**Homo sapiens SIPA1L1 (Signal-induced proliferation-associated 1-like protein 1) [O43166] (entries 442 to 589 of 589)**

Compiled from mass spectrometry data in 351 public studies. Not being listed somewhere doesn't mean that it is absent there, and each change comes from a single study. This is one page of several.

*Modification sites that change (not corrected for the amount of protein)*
• S1390 phosphorylation (O43166): 10% serum (10 min) vs untreated, in human cardiac myocytes (HCM) in culture: 6.9x higher (n=4)
• S1390 phosphorylation (O43166): monkeypox virus infection (24 h) vs mock, in human foreskin fibroblast HFF-1 cells: quantified only in mock 24 h (n=5)
• S1390 and/or S1393 phosphorylation (O43166): 2 µM rosiglitazone vs solvent control, in differentiated human SGBS adipocytes at day 12: quantified only in solvent (n=4)
• S1393 phosphorylation (O43166): 10% serum (10 min) vs untreated, in human BT-474 cells: 2.4x lower (n=4)
• S1393 phosphorylation (O43166): 10% serum (10 min) vs untreated, in human cardiac myocytes (HCM) in culture: 1.8x lower (n=4)
• S1393 phosphorylation (O43166): 10% serum (10 min) vs untreated, in human DLD-1 cells: 1.8x lower (n=4)
• S1393 phosphorylation (O43166): 10% serum (10 min) vs untreated, in human HaCaT cells: 4.2x lower (n=4)
• S1393 phosphorylation (O43166): monkeypox virus infection (24 h) vs mock, in human foreskin fibroblast HFF-1 cells: quantified only in mock 24 h (n=5)
• S1393 phosphorylation (O43166): DYRK1B-SFB overexpression (doxycycline, 36 h) vs DYRK1B control line, in human RPE1 epithelial cells: 1.5x higher (n=2)
• S1412 phosphorylation (O43166): 10% serum (10 min) vs untreated, in human BT-474 cells: 3.7x lower (n=4)
• S1412 phosphorylation (O43166): 10% serum (10 min) vs untreated, in human cardiac myocytes (HCM) in culture: 3.6x lower (n=4)
• S1412 phosphorylation (O43166): 10% serum (10 min) vs untreated, in human DLD-1 cells: 1.7x lower (n=4)
• S1412 phosphorylation (O43166): 10% serum (10 min) vs untreated, in human ML-1 cells: 3.3x lower (n=4)
• S1433 phosphorylation (O43166): 10% serum (10 min) vs untreated, in human HaCaT cells: 1.8x lower (n=4)
• S1433 phosphorylation (O43166): DYRK1A(WT)-SFB overexpression vs parental, in human RPE-1 retinal pigment epithelial cells: 1.9x higher (n=4)
• S1433 phosphorylation (O43166): kinase-dead DYRK1A(K188R)-SFB vs wild-type DYRK1A-SFB overexpression, in human RPE-1 retinal pigment epithelial cells: 2.7x lower (n=4)
• S1433 phosphorylation (O43166): differentiated adipocytes (solvent) vs preadipocytes, in differentiated human SGBS adipocytes at day 12 vs human SGBS preadipocytes: 3.7x lower (n=4)
• S1443 phosphorylation (O43166): monkeypox virus infection (24 h) vs mock, in human foreskin fibroblast HFF-1 cells: quantified only in mock 24 h (n=5)
• S1464 phosphorylation (O43166): 10% serum (10 min) vs untreated, in human DLD-1 cells: 13x lower (n=4)
• S1508 phosphorylation (O43166): 10% serum (10 min) vs untreated, in human cardiac myocytes (HCM) in culture: 3.5x higher (n=4)
• S1508 phosphorylation (O43166): 10% serum (10 min) vs untreated, in human HaCaT cells: 3.6x higher (n=4)
• S1508 phosphorylation (O43166): vvDD-IL2 vaccinia virus infection vs mock, in human PANC-1 pancreatic carcinoma cells: 1.8x lower (n=4)
• S1508 phosphorylation (O43166): DYRK1A(WT)-SFB overexpression vs parental, in human RPE-1 retinal pigment epithelial cells: 1.6x lower (n=4)
• S1508 phosphorylation (O43166): kinase-dead DYRK1A(K188R)-SFB vs wild-type DYRK1A-SFB overexpression, in human RPE-1 retinal pigment epithelial cells: 1.4x higher (n=4)
• S1508 phosphorylation (O43166): 2 µM rosiglitazone vs solvent control, in differentiated human SGBS adipocytes at day 12: 4.2x lower (n=4)
• S1508 phosphorylation (O43166): 4 days vs 0 min of differentiation, in human pluripotent stem cells differentiating into cerebral organoids: 1.6x lower (n=4)
• S1508 phosphorylation (O43166): 8 days vs 0 min of differentiation, in human pluripotent stem cells differentiating into cerebral organoids: 1.6x lower (n=4)
• S1508 phosphorylation (O43166): LB-100 (4 µM, 12 h) vs untreated, in human SW-480 colorectal adenocarcinoma cells: 3.7x higher (n=4)
• S1508 phosphorylation (O43166): thapsigargin (1 h) vs DMSO control, in human U2OS cells: 4.9x lower (n=4)
• S1508 phosphorylation (O43166): thapsigargin with PERK inhibitor (2 h) vs thapsigargin alone (1 h), in human U2OS cells: 4.5x higher (n=4)
• S1528 phosphorylation (O43166): calcium ionophore-derived EVs (30 min) vs PBS, in human HMEC-1 microvascular endothelial cells: 1.8x lower (n=3)
• S1528 phosphorylation (O43166): 2 µM rosiglitazone vs solvent control, in differentiated human SGBS adipocytes at day 12: 3.1x lower (n=4)
• S1528 phosphorylation (O43166): differentiated adipocytes (solvent) vs preadipocytes, in differentiated human SGBS adipocytes at day 12 vs human SGBS preadipocytes: 3.6x higher (n=4)
• S1528 phosphorylation (O43166): 4 days vs 0 min of differentiation, in human pluripotent stem cells differentiating into cerebral organoids: 1.4x lower (n=4)
• S1528 phosphorylation (O43166): 8 days vs 0 min of differentiation, in human pluripotent stem cells differentiating into cerebral organoids: 1.5x lower (n=4)
• S1549 phosphorylation (O43166): ionizing irradiation vs not irradiated, RICTOR knockdown, in human ACHN kidney cancer cells with RICTOR shRNA: 15x higher (n=4)
• S1549 phosphorylation (O43166): 30 min anti-IgM stimulation vs unstimulated, both with DMSO solvent, in human BL-2 Burkitt lymphoma cells: 1.7x higher (n=2)
• S1549 phosphorylation (O43166): bFGF (50 ng/ml, 5 min) vs PBS, both with Prostetin pretreatment, in human D425 medulloblastoma cells: 1.4x higher (n=3)
• S1549 phosphorylation (O43166): activation for 6 h vs unstimulated, in human Jurkat T cells: 2x higher (n=3)
• S1549 phosphorylation (O43166): activation for 18 h vs unstimulated, in human Jurkat T cells: 2.3x higher (n=3)
• S1549 phosphorylation (O43166): 2 µM rosiglitazone vs solvent control, in differentiated human SGBS adipocytes at day 12: 1.9x lower (n=4)
• S1549 phosphorylation (O43166): differentiated adipocytes (solvent) vs preadipocytes, in differentiated human SGBS adipocytes at day 12 vs human SGBS preadipocytes: 1.9x lower (n=4)
• S1549 phosphorylation (O43166): SCF (8 min) vs untreated, in human skin-derived mast cells cultured from skin: 1.9x higher (n=3)
• S1549 phosphorylation (O43166): SCF (8 min) vs untreated, in human skin-derived mast cells cultured from foreskin tissue: 1.9x higher (n=3)
• S1549 phosphorylation (O43166): 8 days vs 0 min of differentiation, in human pluripotent stem cells differentiating into cerebral organoids: 1.5x lower (n=4)
• S1549 phosphorylation (O43166): LB-100 (4 µM, 12 h) vs untreated, in human SW-480 colorectal adenocarcinoma cells: 1.7x lower (n=4)
• S1549 phosphorylation (O43166): 10 µM L41 (72 h) vs untreated, in human U251 glioblastoma cells: 1.6x higher (n=4)
• S1549 phosphorylation (O43166): 10 µM ALGERNON (72 h) vs untreated, in human U251 glioblastoma cells: 1.7x lower (n=4)
• S1564 phosphorylation (O43166): 10% serum (10 min) vs untreated, in human HaCaT cells: 18x higher (n=4)
• S1565 phosphorylation (O43166): 10% serum (10 min) vs untreated, in human cardiac myocytes (HCM) in culture: 1.7x lower (n=4)
• S1565 phosphorylation (O43166): 10% serum (10 min) vs untreated, in human ML-1 cells: 2.6x lower (n=4)
• S1565 phosphorylation (O43166): cisplatin for 24 h vs untreated, V5 control cells, in human OVCAR5 ovarian cancer cells: 2.8x higher (n=4)
• S1565 phosphorylation (O43166): cisplatin for 24 h vs untreated, V5-CT45 cells, in human OVCAR5 ovarian cancer cells: 4.1x higher (n=4)
• S1565 phosphorylation (O43166): GLP-1 (100 nM) vs buffer with 10 mM glucose, in human pancreatic islets from an organ donor: 1.7x lower (n=4)
• S1565 phosphorylation (O43166): hypoxia and glucose deprivation vs normoxia and glucose-replete, in human T24 bladder cancer cells: 3x lower (n=3)
• S1568 phosphorylation (O43166): 10% serum (10 min) vs untreated, in human cardiac myocytes (HCM) in culture: 1.6x lower (n=4)
• S1568 phosphorylation (O43166): 10% serum (10 min) vs untreated, in human HaCaT cells: 1.6x lower (n=4)
• S1568 phosphorylation (O43166): cisplatin for 24 h vs untreated, V5-CT45 cells, in human OVCAR5 ovarian cancer cells: 4.6x higher (n=4)
• S1572 phosphorylation (O43166): 10% serum (10 min) vs untreated, in human ML-1 cells: 3.2x higher (n=4)
• S1585 phosphorylation (O43166): monkeypox virus infection (24 h) vs mock, in human foreskin fibroblast HFF-1 cells: 1.5x lower (n=5)
• S1585 phosphorylation (O43166): 18 nM carfilzomib (24 h) vs DMSO, in human MM.1S multiple myeloma cells: 4.1x higher (n=3)
• S1585 phosphorylation (O43166): okadaic acid vs untreated, in human retinal pigment epithelial cells: 1.5x lower (n=3)
• S1585 phosphorylation (O43166): 2 µM rosiglitazone vs solvent control, in differentiated human SGBS adipocytes at day 12: 2.3x lower (n=4)
• S1585 phosphorylation (O43166): 10 µM ALGERNON (72 h) vs untreated, in human U251 glioblastoma cells: 4.2x lower (n=4)
• S1588 phosphorylation (O43166): monkeypox virus infection (24 h) vs mock, in human foreskin fibroblast HFF-1 cells: 1.7x lower (n=5)
• S1588 phosphorylation (O43166): cisplatin for 24 h vs untreated, V5-CT45 cells, in human OVCAR5 ovarian cancer cells: 3.2x higher (n=4)
• S1588 phosphorylation (O43166): 10 µM L41 (72 h) vs untreated, in human U251 glioblastoma cells: 1.7x higher (n=4)
• S1588 phosphorylation (O43166): 10 µM ALGERNON (72 h) vs untreated, in human U251 glioblastoma cells: 1.6x lower (n=4)
• S1600 phosphorylation (O43166): 10% serum (10 min) vs untreated, in human DLD-1 cells: 1.7x lower (n=4)
• S1603 phosphorylation (O43166): 10% serum (10 min) vs untreated, in human cardiac myocytes (HCM) in culture: 2.1x lower (n=4)
• S1603 phosphorylation (O43166): differentiated adipocytes (solvent) vs preadipocytes, in differentiated human SGBS adipocytes at day 12 vs human SGBS preadipocytes: 3.9x lower (n=4)
• S161 phosphorylation (O43166): 10% serum (10 min) vs untreated, in human HepG2 cells: 74x higher (n=4)
• S161 phosphorylation (O43166): DYRK1A(WT)-SFB overexpression vs parental, in human RPE-1 retinal pigment epithelial cells: 1.3x lower (n=4)
• S162 phosphorylation (O43166): 10% serum (10 min) vs untreated, in human cardiac myocytes (HCM) in culture: 2.1x lower (n=4)
• S162 phosphorylation (O43166): 10% serum (10 min) vs untreated, in human MIA PaCa-2 cells: 83x lower (n=4)
• S162 phosphorylation (O43166): 10% serum (10 min) vs untreated, in human ML-1 cells: 2.8x lower (n=4)
• S162 phosphorylation (O43166): vvDD-IL2 vaccinia virus infection vs mock, in human PANC-1 pancreatic carcinoma cells: 1.4x lower (n=4)
• S162 phosphorylation (O43166): DYRK1A(WT)-SFB overexpression vs parental, in human RPE-1 retinal pigment epithelial cells: 1.8x lower (n=4)
• S162 phosphorylation (O43166): kinase-dead DYRK1A(K188R)-SFB vs wild-type DYRK1A-SFB overexpression, in human RPE-1 retinal pigment epithelial cells: 1.8x higher (n=4)
• S162 phosphorylation (O43166): 4 days vs 0 min of differentiation, in human pluripotent stem cells differentiating into cerebral organoids: 1.8x lower (n=4)
• S162 phosphorylation (O43166): additional 10% serum (10 min) vs untreated, in human SU-DHL-4 cells: 51x lower (n=4)
• S1621 phosphorylation (O43166): 10% serum (10 min) vs untreated, in human cardiac myocytes (HCM) in culture: 2.8x lower (n=4)
• S1621 phosphorylation (O43166): 10% serum (10 min) vs untreated, in human DLD-1 cells: 1.8x lower (n=4)
• S1632 phosphorylation (O43166): 30 min anti-IgM stimulation vs unstimulated, both with DMSO solvent, in human BL-2 Burkitt lymphoma cells: 1.4x higher (n=2)
• S1632 phosphorylation (O43166): 10% serum (10 min) vs untreated, in human DLD-1 cells: 3.8x higher (n=4)
• S1632 phosphorylation (O43166): cisplatin for 24 h vs untreated, V5 control cells, in human OVCAR5 ovarian cancer cells: quantified only in V5 untreated (n=4)
• S1632 phosphorylation (O43166): vvDD-IL2 vaccinia virus infection vs mock, in human PANC-1 pancreatic carcinoma cells: 1.5x lower (n=4)
• S1632 phosphorylation (O43166): LB-100 (4 µM, 12 h) vs untreated, in human SW-480 colorectal adenocarcinoma cells: quantified only in LB-100 (n=4)
• S1649 and/or S1650 phosphorylation (O43166): IGF-1 (10 nM, 15 min) vs unstimulated, in human SH-SY5Y neuroblastoma cells, serum-starved for 4 h: 1.6x lower (n=6)
• S1650 phosphorylation (O43166): cisplatin for 24 h vs untreated, V5-CT45 cells, in human OVCAR5 ovarian cancer cells: 3.8x higher (n=4)
• S1708 phosphorylation (O43166): monkeypox virus infection (12 h) vs mock, in human foreskin fibroblast HFF-1 cells: 3.4x lower (n=5)
• S1708 phosphorylation (O43166): monkeypox virus infection (24 h) vs mock, in human foreskin fibroblast HFF-1 cells: 2.6x lower (n=5)
• S1711 phosphorylation (O43166): monkeypox virus infection (12 h) vs mock, in human foreskin fibroblast HFF-1 cells: 3.4x lower (n=5)
• S1711 phosphorylation (O43166): monkeypox virus infection (24 h) vs mock, in human foreskin fibroblast HFF-1 cells: 2.6x lower (n=5)
• S1734 phosphorylation (O43166): cisplatin for 24 h vs untreated, V5-CT45 cells, in human OVCAR5 ovarian cancer cells: 1.9x lower (n=4)
• S1734 phosphorylation (O43166): DYRK1B-SFB overexpression (doxycycline, 36 h) vs DYRK1B control line, in human RPE1 epithelial cells: 1.4x lower (n=2)
• S1734 phosphorylation (O43166): 8 days vs 0 min of differentiation, in human pluripotent stem cells differentiating into cerebral organoids: 1.5x lower (n=4)
• S1734 phosphorylation (O43166): 10 µM ALGERNON (72 h) vs untreated, in human U251 glioblastoma cells: 1.6x lower (n=4)
• S208 phosphorylation (O43166): activation for 6 h vs unstimulated, in human Jurkat T cells: 1.9x lower (n=3)
• S208 phosphorylation (O43166): vvDD-IL2 vaccinia virus infection vs mock, in human PANC-1 pancreatic carcinoma cells: 1.4x lower (n=4)
• S208 phosphorylation (O43166): LB-100 (4 µM, 12 h) vs untreated, in human SW-480 colorectal adenocarcinoma cells: 1.6x lower (n=4)
• S208 and/or S211 phosphorylation (O43166): 2 µM rosiglitazone vs solvent control, in differentiated human SGBS adipocytes at day 12: 2.1x lower (n=4)
• S211 phosphorylation (O43166): 30 min anti-IgM stimulation vs unstimulated, both with DMSO solvent, in human BL-2 Burkitt lymphoma cells: 1.3x higher (n=2)
• S211 phosphorylation (O43166): vvDD-IL2 vaccinia virus infection vs mock, in human PANC-1 pancreatic carcinoma cells: 1.4x lower (n=4)
• S211 phosphorylation (O43166): MRTX1257 (24 h) vs DMSO, in human SW837 colorectal cancer cells: 1.4x higher (n=4)
• S255 phosphorylation (O43166): 10% serum (10 min) vs untreated, in human cardiac myocytes (HCM) in culture: 2.4x lower (n=4)
• S255 phosphorylation (O43166): 10% serum (10 min) vs untreated, in human DLD-1 cells: 1.9x lower (n=4)
• S255 phosphorylation (O43166): 10% serum (10 min) vs untreated, in human HaCaT cells: 2.7x lower (n=4)
• S255 phosphorylation (O43166): monkeypox virus infection (12 h) vs mock, in human foreskin fibroblast HFF-1 cells: 1.9x lower (n=5)
• S255 phosphorylation (O43166): monkeypox virus infection (24 h) vs mock, in human foreskin fibroblast HFF-1 cells: 2.3x lower (n=5)
• S255 phosphorylation (O43166): 10% serum (10 min) vs untreated, in human ML-1 cells: 2x lower (n=4)
• S255 phosphorylation (O43166): cisplatin for 24 h vs untreated, V5 control cells, in human OVCAR5 ovarian cancer cells: 1.9x lower (n=4)
• S255 phosphorylation (O43166): cisplatin for 24 h vs untreated, V5-CT45 cells, in human OVCAR5 ovarian cancer cells: 2.1x lower (n=4)
• S255 phosphorylation (O43166): 10 µM L41 (72 h) vs untreated, in human U251 glioblastoma cells: 1.9x higher (n=4)
• S255 phosphorylation (O43166): 10 µM ALGERNON (72 h) vs untreated, in human U251 glioblastoma cells: 1.8x lower (n=4)
• S258 phosphorylation (O43166): 10% serum (10 min) vs untreated, in human cardiac myocytes (HCM) in culture: 7x lower (n=4)
• S258 phosphorylation (O43166): 10% serum (10 min) vs untreated, in human DLD-1 cells: 2.6x lower (n=4)
• S258 phosphorylation (O43166): USP7 inhibitor (2 h) vs untreated, in human retinal pigment epithelial cells: 1.5x higher (n=3)
• S258 phosphorylation (O43166): USP7 inhibitor (4 h) vs untreated, in human retinal pigment epithelial cells: 1.8x higher (n=2)
• S258 phosphorylation (O43166): okadaic acid vs untreated, in human retinal pigment epithelial cells: 1.6x higher (n=3)
• S258 phosphorylation (O43166): DYRK1B-SFB overexpression (doxycycline, 36 h) vs DYRK1B control line, in human RPE1 epithelial cells: 2.7x lower (n=2)
• S288 phosphorylation (O43166): 30 min anti-IgM stimulation vs unstimulated, both with DMSO solvent, in human BL-2 Burkitt lymphoma cells: 1.3x higher (n=2)
• S288 phosphorylation (O43166): 10% serum (10 min) vs untreated, in human cardiac myocytes (HCM) in culture: 1.7x higher (n=4)
• S288 phosphorylation (O43166): 10% serum (10 min) vs untreated, in human DLD-1 cells: 1.7x higher (n=4)
• S288 phosphorylation (O43166): 10% serum (10 min) vs untreated, in human HaCaT cells: 38x higher (n=4)
• S288 phosphorylation (O43166): Salmonella infection (30 min) vs uninfected, in human HCT116 cells: 1.6x higher (n=3)
• S288 phosphorylation (O43166): 10% serum (10 min) vs untreated, in human HepG2 cells: 2.1x higher (n=4)
• S288 phosphorylation (O43166): 10% serum (10 min) vs untreated, in human ML-1 cells: 6.1x higher (n=4)
• S288 phosphorylation (O43166): SCF (8 min) vs untreated, in human skin-derived mast cells cultured from skin: 3.8x higher (n=3)
• S288 phosphorylation (O43166): SCF (30 min) vs untreated, in human skin-derived mast cells cultured from skin: 3.9x higher (n=3)
• S288 phosphorylation (O43166): SCF (8 min) vs untreated, in human skin-derived mast cells cultured from foreskin tissue: 3.8x higher (n=3)
• S288 phosphorylation (O43166): SCF (30 min) vs untreated, in human skin-derived mast cells cultured from foreskin tissue: 3.9x higher (n=3)
• S288 phosphorylation (O43166): LB-100 (4 µM, 12 h) vs untreated, in human SW-480 colorectal adenocarcinoma cells: 1.9x higher (n=4)
• S311 phosphorylation (O43166): 2 µM rosiglitazone vs solvent control, in differentiated human SGBS adipocytes at day 12: 4.9x lower (n=4)
• S318 phosphorylation (O43166): MRTX1257 (72 h) vs DMSO, in human NCI-H358 lung cancer cells: 1.5x higher (n=4)
• S318 phosphorylation (O43166): 2 µM rosiglitazone vs solvent control, in differentiated human SGBS adipocytes at day 12: quantified only in solvent (n=4)
• S321 phosphorylation (O43166): 10% serum (10 min) vs untreated, in human DLD-1 cells: 16x lower (n=4)
• S388 phosphorylation (O43166): 10% serum (10 min) vs untreated, in human DLD-1 cells: 1.5x lower (n=4)
• T1551 phosphorylation (O43166): 2 µM rosiglitazone vs solvent control, in differentiated human SGBS adipocytes at day 12: 1.9x lower (n=4)
• T1551 phosphorylation (O43166): differentiated adipocytes (solvent) vs preadipocytes, in differentiated human SGBS adipocytes at day 12 vs human SGBS preadipocytes: 1.8x lower (n=4)
• T1551 phosphorylation (O43166): 4 days vs 0 min of differentiation, in human pluripotent stem cells differentiating into cerebral organoids: 1.5x lower (n=4)
• T1573 phosphorylation (O43166): 10% serum (10 min) vs untreated, in human ML-1 cells: 2x higher (n=4)
• T1583 phosphorylation (O43166): 10% serum (10 min) vs untreated, in human DLD-1 cells: 1.9x higher (n=4)
• T209 phosphorylation (O43166): 8 days vs 0 min of differentiation, in human pluripotent stem cells differentiating into cerebral organoids: 1.7x lower (n=4)
• T239 phosphorylation (O43166): MRTX1257 (72 h) vs DMSO, in human NCI-H358 lung cancer cells: 1.4x higher (n=4)
• T239 phosphorylation (O43166): 4 days vs 0 min of differentiation, in human pluripotent stem cells differentiating into cerebral organoids: 1.5x lower (n=4)
• T239 phosphorylation (O43166): 8 days vs 0 min of differentiation, in human pluripotent stem cells differentiating into cerebral organoids: 1.8x lower (n=4)
• T290 phosphorylation (O43166): differentiated adipocytes (solvent) vs preadipocytes, in differentiated human SGBS adipocytes at day 12 vs human SGBS preadipocytes: quantified only in preadipocytes (n=4)